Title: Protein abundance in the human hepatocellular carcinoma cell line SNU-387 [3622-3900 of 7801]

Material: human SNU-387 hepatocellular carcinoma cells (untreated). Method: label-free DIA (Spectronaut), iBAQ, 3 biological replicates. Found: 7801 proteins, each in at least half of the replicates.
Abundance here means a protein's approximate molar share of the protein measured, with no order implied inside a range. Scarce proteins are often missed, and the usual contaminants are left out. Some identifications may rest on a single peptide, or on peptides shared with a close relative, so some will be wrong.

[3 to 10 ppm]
Protein AATF (AATF); ATP-binding cassette sub-family C member 3 (ABCC3); ATP-binding cassette sub-family C member 4 (ABCC4); Isobutyryl-CoA dehydrogenase, mitochondrial (ACAD8); Arf-GAP with coiled-coil, ANK repeat and PH domain-containing protein 2 (ACAP2); Lysosomal acid phosphatase (ACP2); Disintegrin and metalloproteinase domain-containing protein 9 (ADAM9); Activity-dependent neuroprotector homeobox protein (ADNP); ATPase family gene 2 protein homolog B (AFG2B); Aldo-keto reductase family 7 member A3 (AKR7A3); RAC-alpha serine/threonine-protein kinase (AKT1); Ankyrin repeat and LEM domain-containing protein 2 (ANKLE2); Serine/threonine-protein phosphatase 6 regulatory ankyrin repeat subunit A (ANKRD28); Anoctamin-6 (ANO6); Annexin A8 (ANXA8); AP-3 complex subunit mu-2 (AP3M2); DCC-interacting protein 13-beta (APPL2); E3 ubiquitin-protein ligase ARIH1 (ARIH1); Sarcoplasmic/endoplasmic reticulum calcium ATPase regulator ARLN (ARLN); Armadillo repeat-containing protein 6 (ARMC6); Activating signal cointegrator 1 complex subunit 3 (ASCC3); Outer mitochondrial transmembrane helix translocase (ATAD1); Arginyl-tRNA--protein transferase 1 (ATE1); Atlastin-1 (ATL1); V-type proton ATPase 116 kDa subunit a 1 (ATP6V0A1).
Galactosylgalactosylxylosylprotein 3-beta-glucuronosyltransferase 3 (B3GAT3); BAR/IMD domain-containing adapter protein 2-like 1 (BAIAP2L1); Breast cancer anti-estrogen resistance protein 3 (BCAR3); B-cell CLL/lymphoma 7 protein family member B (BCL7B); Uncharacterized protein C1orf198 (C1orf198); Ashwin (C2orf49); UPF0598 protein C8orf82 (C8orf82); Splicing factor C9orf78 (C9orf78); Calcium/calmodulin-dependent protein kinase type 1 (CAMK1); Calcium/calmodulin-dependent protein kinase kinase 1 (CAMKK1); E3 ubiquitin-protein ligase CBL (CBL); Membrane cofactor protein (CD46); Cell division cycle protein 20 homolog (CDC20); Serine/threonine-protein kinase MRCK beta (CDC42BPB); Threonylcarbamoyladenosine tRNA methylthiotransferase (CDKAL1); Centrosomal protein of 41 kDa (CEP41); Cocaine esterase (CES2); Chromosome alignment-maintaining phosphoprotein 1 (CHAMP1); Serine/threonine-protein kinase Chk1 (CHEK1); Rab proteins geranylgeranyltransferase component A 1 (CHM); Charged multivesicular body protein 7 (CHMP7); Cyclin-dependent kinases regulatory subunit 1 (CKS1B); CXADR-like membrane protein (CLMP); Protein CMSS1 (CMSS1); Cytochrome c oxidase assembly factor 4 homolog, mitochondrial (COA4).
Conserved oligomeric Golgi complex subunit 3 (COG3); COMM domain-containing protein 1 (COMMD1); COMM domain-containing protein 8 (COMMD8); Cytochrome c oxidase subunit 7A2-like, mitochondrial (COX7A2L); Copine-2 (CPNE2); Cleavage and polyadenylation specificity factor subunit 2 (CPSF2); Quinone oxidoreductase-like protein 1 (CRYZL1); Carboxy-terminal domain RNA polymerase II polypeptide A small phosphatase 1 (CTDSP1); Transmembrane reductase CYB561D2 (CYB561D2); Cytochrome P450 2S1 (CYP2S1); DDB1- and CUL4-associated factor 13 (DCAF13); Dephospho-CoA kinase domain-containing protein (DCAKD); Discoidin, CUB and LCCL domain-containing protein 2 (DCBLD2); ATP-dependent RNA helicase DDX54 (DDX54); Dehydrogenase/reductase SDR family member 11 (DHRS11); Endoribonuclease Dicer (DICER1); Disco-interacting protein 2 homolog B (DIP2B); Dynein axonemal assembly factor 10 (DNAAF10); DnaJ homolog subfamily B member 6 (DNAJB6); DnaJ homolog subfamily C member 17 (DNAJC17); Deoxynucleotidyltransferase terminal-interacting protein 2 (DNTTIP2); Dedicator of cytokinesis protein 9 (DOCK9); Dipeptidyl peptidase 4 (DPP4); Kinetochore-associated protein DSN1 homolog (DSN1); Desmoplakin (DSP).
Enhancer of mRNA-decapping protein 3 (EDC3); EEF1A lysine methyltransferase 4 (EEF1AKMT4); ELMO domain-containing protein 2 (ELMOD2); ER membrane protein complex subunit 9 (EMC9); Protein 4.1 (EPB41); Band 4.1-like protein 3 (EPB41L3); Endoplasmic reticulum metallopeptidase 1 (ERMP1); Exosome complex component 10 (EXOSC10); Exosome complex component RRP46 (EXOSC5); Protein FAM107B (FAM107B); FERM, ARHGEF and pleckstrin domain-containing protein 1 (FARP1); F-box/LRR-repeat protein 18 (FBXL18); Squalene synthase (FDFT1); Acyl-coenzyme A diphosphatase FITM2 (FITM2); Fructosamine-3-kinase (FN3K); Fibronectin type-III domain-containing protein 3A (FNDC3A); Protein farnesyltransferase/geranylgeranyltransferase type-1 subunit alpha (FNTA); FAD-dependent oxidoreductase domain-containing protein 1 (FOXRED1); Glycine cleavage system H protein, mitochondrial (GCSH); Gem-associated protein 5 (GEMIN5); Geranylgeranyl pyrophosphate synthase (GGPS1); Glycosyltransferase 8 domain-containing protein 1 (GLT8D1); Nucleolar GTP-binding protein 2 (GNL2); GPALPP motifs-containing protein 1 (GPALPP1); Eukaryotic peptide chain release factor GTP-binding subunit ERF3B (GSPT2).
Maleylacetoacetate isomerase (GSTZ1); Transcription initiation factor IIA subunit 2 (GTF2A2); General transcription factor 3C polypeptide 3 (GTF3C3); Glycogen [starch] synthase, muscle (GYS1); Factor VII-activating protease (HABP2); Haloacid dehalogenase-like hydrolase domain-containing protein 3 (HDHD3); E3 ubiquitin-protein ligase HECTD1 (HECTD1); Helicase-like transcription factor (HLTF); High mobility group protein 20A (HMG20A); Histone PARylation factor 1 (HPF1); Putative heat shock protein HSP 90-alpha A4 (HSP90AA4P); Serine protease HTRA2, mitochondrial (HTRA2); Putative hydroxypyruvate isomerase (HYI); Intraflagellar transport protein 25 homolog (IFT25); Integrator complex subunit 7 (INTS7); Integrin beta-5 (ITGB5); Intersectin-2 (ITSN2); Transcription factor JunB (JUNB); Uncharacterized protein KIAA2013 (KIAA2013); Kinesin-like protein KIF22 (KIF22); DNA/RNA-binding protein KIN17 (KIN); Protein KTI12 homolog (KTI12); Ragulator complex protein LAMTOR3 (LAMTOR3); Lysocardiolipin acyltransferase 1 (LCLAT1); Inner nuclear membrane protein Man1 (LEMD3).
Phospholysine phosphohistidine inorganic pyrophosphate phosphatase (LHPP); Protein-lysine 6-oxidase (LOX); Lysophosphatidylcholine acyltransferase 1 (LPCAT1); Phosphatidate phosphatase LPIN2 (LPIN2); Protein LTV1 homolog (LTV1); Melanoma-associated antigen 6 (MAGEA6); Microtubule-associated protein 2 (MAP2); C-Jun-amino-terminal kinase-interacting protein 3 (MAPK8IP3); Methylcrotonoyl-CoA carboxylase subunit alpha, mitochondrial (MCCC1); Enoyl-[acyl-carrier-protein] reductase, mitochondrial (MECR); Mediator of RNA polymerase II transcription subunit 20 (MED20); Transport and Golgi organization protein 1 homolog (MIA3); Multiple inositol polyphosphate phosphatase 1 (MINPP1); Myeloid leukemia factor 2 (MLF2); Large ribosomal subunit protein uL3m (MRPL3); Large ribosomal subunit protein uL30m (MRPL30); Small ribosomal subunit protein uS10m (MRPS10); Small ribosomal subunit protein uS12m (MRPS12); Microtubule cross-linking factor 2 (MTCL2); Mitochondrial fission regulator 1-like (MTFR1L); Unconventional myosin-Ia (MYO1A); Neuron navigator 1 (NAV1); Nuclear receptor coactivator 7 (NCOA7); Nucleoporin NDC1 (NDC1); NADH dehydrogenase [ubiquinone] 1 alpha subcomplex subunit 3 (NDUFA3).
Negative elongation factor C/D (NELFCD); Merlin (NF2); NFATC2-interacting protein (NFATC2IP); Nuclear factor 1 B-type (NFIB); Nucleolar protein 10 (NOL10); Polynucleotide 5'-hydroxyl-kinase NOL9 (NOL9); Mitochondrial coenzyme A diphosphatase NUDT8 (NUDT8); Obscurin-like protein 1 (OBSL1); OCIA domain-containing protein 2 (OCIAD2); 5-oxoprolinase (OPLAH); Origin recognition complex subunit 4 (ORC4); ORM1-like protein 3 (ORMDL3); Ubiquitin thioesterase otulin (OTULIN); 4'-phosphopantetheine phosphatase (PANK4); Poly(A)-specific ribonuclease PARN (PARN); Protein mono-ADP-ribosyltransferase PARP12 (PARP12); Protein RRP5 homolog (PDCD11); Phosducin-like protein (PDCL); p53 and DNA damage-regulated protein 1 (PDRG1); Sister chromatid cohesion protein PDS5 homolog B (PDS5B); Peroxisomal membrane protein 11B (PEX11B); Profilin-3 (PFN3); PIH1 domain-containing protein 1 (PIH1D1); Phosphatidylinositol 3-kinase catalytic subunit type 3 (PIK3C3); Phosphoinositide 3-kinase regulatory subunit 4 (PIK3R4).
Phosphatidylinositol 5-phosphate 4-kinase type-2 gamma (PIP4K2C); Paraneoplastic antigen Ma1 (PNMA1); DNA polymerase epsilon subunit 4 (POLE4); DNA-directed RNA polymerase I subunit RPA49 (POLR1E); Nuclear envelope pore membrane protein POM 121C (POM121C); Ribonuclease P protein subunit p29 (POP4); POU domain, class 6, transcription factor 1 (POU6F1); Inositol hexakisphosphate and diphosphoinositol-pentakisphosphate kinase 2 (PPIP5K2); Protoporphyrinogen oxidase (PPOX); Serine/threonine-protein phosphatase 2A 56 kDa regulatory subunit alpha isoform (PPP2R5A); Serine/threonine-protein kinase PRP4 homolog (PRP4K); Protein prenyltransferase alpha subunit repeat-containing protein 1 (PTAR1); Prostacyclin synthase (PTGIS); Receptor-type tyrosine-protein phosphatase alpha (PTPRA); Pumilio homolog 3 (PUM3); Pseudouridylate synthase 1 homolog (PUS1); Periodic tryptophan protein 1 homolog (PWP1); Peroxisomal membrane protein 2 (PXMP2); Ras-related protein Rab-4B (RAB4B); Ras-related protein Rab-6C (RAB6C); RalA-binding protein 1 (RALBP1); Probable arginine--tRNA ligase, mitochondrial (RARS2); Retinoblastoma-binding protein 5 (RBBP5); RNA-binding protein with multiple splicing (RBPMS); CAAX prenyl protease 2 (RCE1).
RNA 3'-terminal phosphate cyclase-like protein (RCL1); Riboflavin kinase (RFK); Refilin-A (RFLNA); Serine/threonine-protein kinase RIO3 (RIOK3); Ribosomal oxygenase 2 (RIOX2); E3 ubiquitin-protein ligase RNF213 (RNF213); RING finger protein 214 (RNF214); Ribosome production factor 2 homolog (RPF2); Mitochondrial mRNA pseudouridine synthase RPUSD3 (RPUSD3); Ribosomal RNA processing protein 1 homolog A (RRP1); Ribosomal RNA-processing protein 8 (RRP8); Arginine/serine-rich coiled-coil protein 2 (RSRC2); RWD domain-containing protein 1 (RWDD1); RWD domain-containing protein 4 (RWDD4); Scavenger receptor class F member 2 (SCARF2); Protein scribble homolog (SCRIB); Actin-histidine N-methyltransferase (SETD3); Histone-lysine N-methyltransferase SETD7 (SETD7); Long-chain fatty acid transport protein 4 (SLC27A4); Proton-coupled zinc antiporter SLC30A1 (SLC30A1); UDP-galactose translocator (SLC35A2); Metal cation symporter ZIP14 (SLC39A14); Slit homolog 1 protein (SLIT1); SWI/SNF-related matrix-associated actin-dependent regulator of chromatin subfamily D member 2 (SMARCD2); Transcription factor SOX-13 (SOX13).
Cytospin-A (SPECC1L); Protein spire homolog 1 (SPIRE1); SPRY domain-containing protein 4 (SPRYD4); Protein SSXT (SS18); Double-stranded RNA-binding protein Staufen homolog 2 (STAU2); Serine/threonine-protein kinase 38 (STK38); SURP and G-patch domain-containing protein 1 (SUGP1); Synaptopodin (SYNPO); Protein TASOR (TASOR); TBC1 domain family member 10A (TBC1D10A); TBC1 domain family member 10B (TBC1D10B); TBC1 domain family member 4 (TBC1D4); Transcription elongation factor A protein 2 (TCEA2); Transcription elongation factor A protein-like 3 (TCEAL3); Telomeric repeat-binding factor 2-interacting protein 1 (TERF2IP); Testis-expressed protein 10 (TEX10); TGF-beta receptor type-1 (TGFBR1); Transmembrane 9 superfamily member 1 (TM9SF1); Thiol S-methyltransferase TMT1A (TMT1A); Protein O-mannosyl-transferase TMTC3 (TMTC3); Transportin-3 (TNPO3); Tumor protein p53-inducible protein 11 (TP53I11); EKC/KEOPS complex subunit TPRKB (TPRKB); E3 ubiquitin-protein ligase TRIM32 (TRIM32); Thyroid receptor-interacting protein 11 (TRIP11).
tRNA (adenine(58)-N(1))-methyltransferase catalytic subunit TRMT61A (TRMT61A); Pseudouridylate synthase TRUB1 (TRUB1); TSC22 domain family protein 4 (TSC22D4); tRNA-splicing endonuclease subunit Sen34 (TSEN34); Thiosulfate:glutathione sulfurtransferase (TSTD1); Twisted gastrulation protein homolog 1 (TWSG1); Ubiquitin-associated and SH3 domain-containing protein B (UBASH3B); Ubiquitin-conjugating enzyme E2 J1 (UBE2J1); Ubiquitin conjugation factor E4 A (UBE4A); Ubiquitin conjugation factor E4 B (UBE4B); Ufm1-specific protease 2 (UFSP2); Ubiquitin-related modifier 1 (URM1); Ubiquitin carboxyl-terminal hydrolase 47 (USP47); Ubiquitin carboxyl-terminal hydrolase 48 (USP48); U3 small nucleolar RNA-associated protein 18 homolog (UTP18); Vitamin K epoxide reductase complex subunit 1 (VKORC1); Vacuolar protein sorting-associated protein 18 homolog (VPS18); Vacuolar protein sorting-associated protein 33A (VPS33A); Vacuolar protein sorting-associated protein 37C (VPS37C); Vacuolar protein sorting-associated protein 52 homolog (VPS52); Vacuolar protein sorting-associated protein 53 homolog (VPS53); WD repeat-containing protein 36 (WDR36); Tyrosine--tRNA ligase, mitochondrial (YARS2); 3'-5' RNA helicase YTHDC2 (YTHDC2); YTH domain-containing family protein 1 (YTHDF1).
Zinc finger FYVE domain-containing protein 16 (ZFYVE16); Zinc finger protein 512 (ZNF512); Zinc finger protein 638 (ZNF638); Zinc finger protein 706 (ZNF706).